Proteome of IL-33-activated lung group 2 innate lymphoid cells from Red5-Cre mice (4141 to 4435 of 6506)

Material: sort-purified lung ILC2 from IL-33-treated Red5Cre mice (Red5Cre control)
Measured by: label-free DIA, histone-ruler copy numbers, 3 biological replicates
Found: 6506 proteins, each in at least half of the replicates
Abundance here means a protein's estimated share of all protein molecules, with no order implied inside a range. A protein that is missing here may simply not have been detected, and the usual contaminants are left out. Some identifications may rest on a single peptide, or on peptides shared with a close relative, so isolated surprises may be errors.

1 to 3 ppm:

| Symbol | Protein |
| --- | --- |
| Abcg3 | ATP-binding cassette sub-family G member 3 |
| Abhd6 | Monoacylglycerol lipase ABHD6 |
| Abraxas1 | BRCA1-A complex subunit Abraxas 1 |
| Afg3l1 | Mitochondrial inner membrane m-AAA protease component AFG3L1 |
| Ahsa2 | Activator of 90 kDa heat shock protein ATPase homolog 2 |
| Akt1s1 | Proline-rich AKT1 substrate 1 |
| Akt2 | RAC-beta serine/threonine-protein kinase |
| Aldh4a1 | Delta-1-pyrroline-5-carboxylate dehydrogenase, mitochondrial |
| Ankzf1 | tRNA endonuclease ANKZF1 |
| Anxa3 | Annexin A3 |
| Arf2 | ADP-ribosylation factor 2 |
| Arfgap3 | ADP-ribosylation factor GTPase-activating protein 3 |
| Arfgef1 | Brefeldin A-inhibited guanine nucleotide-exchange protein 1 |
| Arfgef2 | Brefeldin A-inhibited guanine nucleotide-exchange protein 2 |
| Ark2n | Protein ARK2N |
| Arrdc1 | Arrestin domain-containing protein 1 |
| Ascc2 | Activating signal cointegrator 1 complex subunit 2 |
| Atg12 | Ubiquitin-like protein ATG12 |
| Atl2 | Atlastin-2 |
| Atp6ap1 | V-type proton ATPase subunit S1 |
| B3galt6 | Beta-1,3-galactosyltransferase 6 |
| Bckdk | Branched-chain alpha-ketoacid dehydrogenase kinase |
| Bcl2l1 | Bcl-2-like protein 1 |
| Bet1 | BET1 homolog |
| Bhlhe40 | Class E basic helix-loop-helix protein 40 |
| Bicd2 | Protein bicaudal D homolog 2 |
| Bnip3l | BCL2/adenovirus E1B 19 kDa protein-interacting protein 3-like |
| Bpnt2 | Golgi-resident adenosine 3',5'-bisphosphate 3'-phosphatase |
| Bptf | Bromodomain PHD finger transcription factor |
| Brap | BRCA1-associated protein |
| Brd3 | Bromodomain-containing protein 3 |
| Cactin | Splicing factor Cactin |
| Calcrl | Calcitonin gene-related peptide type 1 receptor |
| Carmil2 | Capping protein, Arp2/3 and myosin-I linker protein 2 |
| Carnmt1 | Carnosine N-methyltransferase |
| Cav2 | Caveolin-2 |
| Ccdc71l | Coiled-coil domain-containing 71-like |
| Ccl6 | C-C motif chemokine 6 |
| Cdca7l | Cell division cycle-associated 7-like protein |
| Cdk19 | Cyclin-dependent kinase 19 |
| Cep170 | Centrosomal protein of 170 kDa |
| Cep97 | Centrosomal protein of 97 kDa |
| Chaf1a | Chromatin assembly factor 1 subunit A |
| Chd1 | Chromodomain-helicase-DNA-binding protein 1 |
| Chd1l | Chromodomain-helicase-DNA-binding protein 1-like |
| Chd8 | Chromodomain-helicase-DNA-binding protein 8 |
| Chia | Acidic mammalian chitinase |
| Chmp1b2 | Charged multivesicular body protein 1B2 |
| Chuk | Inhibitor of nuclear factor kappa-B kinase subunit alpha |
| Cip2a | Protein CIP2A |
| Clasp1 | CLIP-associating protein 1 |
| Clgn | Calmegin |
| Clk3 | Dual specificity protein kinase CLK3 |
| Clybl | Citramalyl-CoA lyase, mitochondrial |
| Cnot6l | CCR4-NOT transcription complex subunit 6-like |
| Cntrl | Centriolin |
| Cog1 | Conserved oligomeric Golgi complex subunit 1 |
| Cog3 | Conserved oligomeric Golgi complex subunit 3 |
| Cog4 | Conserved oligomeric Golgi complex subunit 4 |
| Cog7 | Conserved oligomeric Golgi complex subunit 7 |
| Cog8 | Conserved oligomeric Golgi complex subunit 8 |
| Coq9 | Ubiquinone biosynthesis protein COQ9, mitochondrial |
| Coro2b | Coronin-2B |
| Cpm | Carboxypeptidase M |
| Crtc2 | CREB-regulated transcription coactivator 2 |
| Ctnna1 | Catenin alpha-1 |
| Cul4a | Cullin-4A |
| Cwc25 | Pre-mRNA-splicing factor CWC25 homolog |
| Cxcl16 | C-X-C motif chemokine 16 |
| Cybb | NADPH oxidase 2 |
| Dck | Deoxycytidine kinase |
| Dda1 | DET1- and DDB1-associated protein 1 |
| Ddx3y | ATP-dependent RNA helicase DDX3Y |
| Ddx49 | Probable ATP-dependent RNA helicase DDX49 |
| Ddx51 | ATP-dependent RNA helicase DDX51 |
| Ddx55 | ATP-dependent RNA helicase DDX55 |
| Derpc | Decreased expression in renal and prostate cancer protein |
| Dffb | DNA fragmentation factor subunit beta |
| Dhrs13 | Dehydrogenase/reductase SDR family member 13 |
| Dhx35 | DEAH (Asp-Glu-Ala-His) box polypeptide 35 |
| Dlgap4 | Disks large-associated protein 4 |
| Dnmbp | Dynamin-binding protein |
| Dock5 | Dedicator of cytokinesis protein 5 |
| Dpy19l1 | Protein C-mannosyl-transferase DPY19L1 |
| Eaf1 | ELL-associated factor 1 |
| Ehbp1l1 | EH domain-binding protein 1-like protein 1 |
| Elf2 | ETS-related transcription factor Elf-2 |
| Ell | RNA polymerase II elongation factor ELL |
| Elp4 | Elongator complex protein 4 |
| Engase | Cytosolic endo-beta-N-acetylglucosaminidase |
| Epsti1 | Epithelial-stromal interaction protein 1 |
| Erbin | Erbin |
| Ercc2 | General transcription and DNA repair factor IIH helicase subunit XPD |
| Ercc4 | DNA repair endonuclease XPF |
| Eri1 | 3'-5' exoribonuclease 1 |
| Eri3 | ERI1 exoribonuclease 3 |
| Ero1b | ERO1-like protein beta |
| Eurl | Protein EURL homolog |
| Exoc1 | Exocyst complex component 1 |
| Exoc8 | Exocyst complex component 8 |
| Fam135b | Protein FAM135B |
| Fam234a | Protein FAM234A |
| Fgb | Fibrinogen beta chain |
| Fgl2 | Fibroleukin |
| Fhip2a | FHF complex subunit HOOK interacting protein 2A |
| Fhl2 | Four and a half LIM domains protein 2 |
| Fxyd5 | FXYD domain-containing ion transport regulator 5 |
| Gba1 | Lysosomal acid glucosylceramidase |
| Gde1 | Glycerophosphodiester phosphodiesterase 1 |
| Gdpgp1 | GDP-D-glucose phosphorylase 1 |
| Gemin2 | Gem-associated protein 2 |
| Gemin7 | Gem-associated protein 7 |
| Gga3 | ADP-ribosylation factor-binding protein GGA3 |
| Gigyf2 | GRB10-interacting GYF protein 2 |
| Glmp | Glycosylated lysosomal membrane protein |
| Gpsm3 | G-protein-signaling modulator 3 |
| Gramd4 | GRAM domain-containing protein 4 |
| Gstk1 | Glutathione S-transferase kappa 1 |
| Gtf2a1 | Transcription initiation factor IIA subunit 1 |
| Gtf2h4 | General transcription factor IIH subunit 4 |
| Gtf3c1 | General transcription factor 3C polypeptide 1 |
| H6pd | GDH/6PGL endoplasmic bifunctional protein |
| Haus6 | HAUS augmin-like complex, subunit 6 |
| Helz2 | 3'-5' exoribonuclease HELZ2 |
| Hkdc1 | Hexokinase HKDC1 |
| Hs2st1 | Heparan sulfate 2-O-sulfotransferase 1 |
| Icos | Inducible T-cell costimulator |
| Ing1 | Inhibitor of growth protein 1 |
| Ing5 | Inhibitor of growth protein 5 |
| Ints2 | Integrator complex subunit 2 |
| Ipo8 | Importin-8 |
| Irf2 | Interferon regulatory factor 2 |
| Irf5 | Interferon regulatory factor 5 |
| Irf9 | Interferon regulatory factor 9 |
| Isg20 | Interferon-stimulated gene 20 kDa protein |
| Itk | Tyrosine-protein kinase ITK/TSK |
| Itpr3 | Inositol 1,4,5-trisphosphate-gated calcium channel ITPR3 |
| Ivns1abp | Influenza virus NS1A-binding protein homolog |
| Jakmip1 | Janus kinase and microtubule-interacting protein 1 |
| Jmjd6 | Bifunctional arginine demethylase and lysyl-hydroxylase JMJD6 |
| Jund | Transcription factor JunD |
| Kdelr1 | ER lumen protein-retaining receptor 1 |
| Khnyn | Protein KHNYN |
| Kif19 | Kinesin-like protein KIF19 |
| Kri1 | Protein KRI1 homolog |
| Lama5 | Laminin subunit alpha-5 |
| Leng8 | Leukocyte receptor cluster member 8 homolog |
| Limd1 | LIM domain-containing protein 1 |
| Lpcat4 | Lysophospholipid acyltransferase LPCAT4 |
| Ltn1 | E3 ubiquitin-protein ligase listerin |
| Man1a2 | Mannosyl-oligosaccharide 1,2-alpha-mannosidase IB |
| Man2b2 | Epididymis-specific alpha-mannosidase |
| Mcee | Methylmalonyl-CoA epimerase, mitochondrial |
| Mdn1 | Midasin |
| Med18 | Mediator of RNA polymerase II transcription subunit 18 |
| Mitd1 | MIT domain-containing protein 1 |
| Mlh1 | DNA mismatch repair protein Mlh1 |
| Mlkl | Mixed lineage kinase domain-like protein |
| Mllt1 | Btk-PH-domain binding protein |
| Morf4l2 | Mortality factor 4-like protein 2 |
| Mpc1 | Mitochondrial pyruvate carrier 1 |
| Mplkip | M-phase-specific PLK1-interacting protein |
| Mrfap1 | MORF4 family-associated protein 1 |
| Mrpl54 | Large ribosomal subunit protein mL54 |
| Mtmr1 | Phosphatidylinositol-3-phosphate phosphatase MTMR1 |
| Mtr | Methionine synthase |
| Naa16 | N-alpha-acetyltransferase 16, NatA auxiliary subunit |
| Nab2 | NGFI-A-binding protein 2 |
| Nacc1 | Nucleus accumbens-associated protein 1 |
| Ncoa3 | Nuclear receptor coactivator 3 |
| Necap1 | Adaptin ear-binding coat-associated protein 1 |
| Nedd1 | Protein NEDD1 |
| Nfrkb | Nuclear factor related to kappa-B-binding protein |
| Nid1 | Nidogen-1 |
| Nmt2 | Glycylpeptide N-tetradecanoyltransferase 2 |
| Nol8 | Nucleolar protein 8 |
| Nopchap1 | NOP protein chaperone 1 |
| Nsmce4a | Non-structural maintenance of chromosomes element 4 |
| Nudt7 | Peroxisomal coenzyme A diphosphatase NUDT7 |
| Nup42 | Nucleoporin NUP42 |
| Nxn | Nucleoredoxin |
| Pank2 | Pantothenate kinase 2, mitochondrial |
| Papss1 | Bifunctional 3'-phosphoadenosine 5'-phosphosulfate synthase 1 |
| Parp10 | Protein mono-ADP-ribosyltransferase PARP10 |
| Pars2 | Probable proline--tRNA ligase, mitochondrial |
| Patl1 | Protein PAT1 homolog 1 |
| Pc | Pyruvate carboxylase, mitochondrial |
| Pecr | Peroxisomal trans-2-enoyl-CoA reductase |
| Pex5 | Peroxisomal targeting signal 1 receptor |
| Pfkfb3 | 6-phosphofructo-2-kinase/fructose-2,6-biphosphatase 3 |
| Pgghg | Protein-glucosylgalactosylhydroxylysine glucosidase |
| Phc3 | Polyhomeotic-like protein 3 |
| Phf14 | PHD finger protein 14 |
| Phf21b | PHD finger protein 21B |
| Phf3 | PHD finger protein 3 |
| Pik3c3 | Phosphatidylinositol 3-kinase catalytic subunit type 3 |
| Pinx1 | PIN2/TERF1-interacting telomerase inhibitor 1 |
| Polr1a | DNA-directed RNA polymerase I subunit RPA1 |
| Polr3f | DNA-directed RNA polymerase III subunit RPC6 |
| Ppp1r12c | Protein phosphatase 1 regulatory subunit 12C |
| Prmt6 | Protein arginine N-methyltransferase 6 |
| Prpf39 | Pre-mRNA-processing factor 39 |
| Prrc2b | Protein PRRC2B |
| Ptar1 | Protein prenyltransferase alpha subunit repeat-containing 1 |
| Ptcd2 | Pentatricopeptide repeat-containing protein 2, mitochondrial |
| Ptdss1 | Phosphatidylserine synthase 1 |
| Ptgir | Prostacyclin receptor |
| Ptpra | Receptor-type tyrosine-protein phosphatase alpha |
| Ptpre | Receptor-type tyrosine-protein phosphatase epsilon |
| Qpctl | Glutaminyl-peptide cyclotransferase-like protein |
| Rab29 | Ras-related protein Rab-7L1 |
| Rab6b | Ras-related protein Rab-6B |
| Rabgap1 | Rab GTPase-activating protein 1 |
| Rabggtb | Geranylgeranyl transferase type-2 subunit beta |
| Rabl6 | Rab-like protein 6 |
| Rapgef6 | Rap guanine nucleotide exchange factor (GEF) 6 |
| Rbbp6 | E3 ubiquitin-protein ligase RBBP6 |
| Rbm33 | RNA-binding protein 33 |
| Rbmx | RNA-binding motif protein, X chromosome |
| Rcbtb2 | RCC1 and BTB domain-containing protein 2 |
| Reep4 | Receptor expression-enhancing protein 4 |
| Retreg2 | Reticulophagy regulator 2 |
| Riok1 | Serine/threonine-protein kinase RIO1 |
| Rmdn1 | Regulator of microtubule dynamics protein 1 |
| Rmnd5a | E3 ubiquitin-protein ligase RMND5A |
| Rpp14 | Ribonuclease P protein subunit p14 |
| Scaf11 | SR-related CTD-associated factor 11 |
| Scamp2 | Secretory carrier-associated membrane protein 2 |
| Scyl3 | Protein-associating with the carboxyl-terminal domain of ezrin |
| Setd7 | Histone-lysine N-methyltransferase SETD7 |
| Sfxn2 | Sideroflexin-2 |
| Shcbp1 | SHC SH2 domain-binding protein 1 |
| Sil1 | Nucleotide exchange factor SIL1 |
| Slc35a2 | UDP-galactose translocator |
| Slc44a2 | Choline transporter-like protein 2 |
| Slc7a6 | Y+L amino acid transporter 2 |
| Smad4 | Mothers against decapentaplegic homolog 4 |
| Smarca2 | SWI/SNF-related matrix-associated actin-dependent regulator of chromatin subfamily A member 2 |
| Sntb1 | Beta-1-syntrophin |
| Sp1 | Transcription factor Sp1 |
| Spag9 | C-Jun-amino-terminal kinase-interacting protein 4 |
| Srgap2 | SLIT-ROBO Rho GTPase-activating protein 2 |
| Stard3nl | STARD3 N-terminal-like protein |
| Sun1 | SUN domain-containing protein 1 |
| Suv39h2 | Histone-lysine N-methyltransferase SUV39H2 |
| Synj1 | Synaptojanin-1 |
| Tacc1 | Transforming acidic coiled-coil-containing protein 1 |
| Tada1 | Transcriptional adapter 1 |
| Taf6l | TAF6-like RNA polymerase II p300/CBP-associated factor-associated factor 65 kDa subunit 6L |
| Tars3 | Threonine--tRNA ligase 2, cytoplasmic |
| Tax1bp1 | Tax1-binding protein 1 homolog |
| Tbc1d22a | TBC1 domain family member 22A |
| Tbl1x | F-box-like/WD repeat-containing protein TBL1X |
| Tdp2 | Tyrosyl-DNA phosphodiesterase 2 |
| Tefm | Transcription elongation factor, mitochondrial |
| Tent4b | Terminal nucleotidyltransferase 4B |
| Tesc | Calcineurin B homologous protein 3 |
| Tespa1 | Protein TESPA1 |
| Tfdp1 | Transcription factor Dp-1 |
| Tk1 | Thymidine kinase, cytosolic |
| Tlk1 | Serine/threonine-protein kinase tousled-like 1 |
| Tmco6 | Transmembrane and coiled-coil domain-containing protein 6 |
| Tollip | Toll-interacting protein |
| Tomm7 | Mitochondrial import receptor subunit TOM7 homolog |
| Trappc11 | Trafficking protein particle complex subunit 11 |
| Trim24 | Transcription intermediary factor 1-alpha |
| Trmt11 | tRNA (guanine(10)-N(2))-methyltransferase TRMT11 |
| Tubgcp4 | Gamma-tubulin complex component 4 |
| Ube2o | (E3-independent) E2 ubiquitin-conjugating enzyme UBE2O |
| Ubr2 | E3 ubiquitin-protein ligase UBR2 |
| Upf2 | Regulator of nonsense transcripts 2 |
| Use1 | Vesicle transport protein USE1 |
| Usp8 | Ubiquitin carboxyl-terminal hydrolase 8 |
| Usp9y | Ubiquitin carboxyl-terminal hydrolase 9Y |
| Vamp4 | Vesicle-associated membrane protein 4 |
| Vcpkmt | Protein N-lysine methyltransferase METTL21D |
| Vps51 | Vacuolar protein sorting-associated protein 51 homolog |
| Wdfy1 | WD repeat and FYVE domain-containing protein 1 |
| Wdr45 | WD repeat domain phosphoinositide-interacting protein 4 |
| Wdr73 | Integrator complex assembly factor WDR73 |
| Wdr89 | WD repeat-containing protein 89 |
| Wnk1 | Serine/threonine-protein kinase WNK1 |
| Xaf1 | XIAP-associated factor 1 |
| Xdh | Xanthine dehydrogenase/oxidase |
| Xpc | DNA repair protein complementing XP-C cells homolog |
| Xpnpep3 | Xaa-Pro aminopeptidase 3 |
| Xxylt1 | Xyloside xylosyltransferase 1 |
| Yeats2 | YEATS domain-containing protein 2 |
| Yrdc | Threonylcarbamoyl-AMP synthase |
| Ythdc1 | YTH domain-containing protein 1 |
| Zbtb2 | Zinc finger and BTB domain-containing 2 |
| Zfand2b | AN1-type zinc finger protein 2B |
| Zmiz1 | Zinc finger MIZ domain-containing protein 1 |
| Znf143 | Zinc finger protein 143 |
| Zng1 | Zinc-regulated GTPase metalloprotein activator 1 |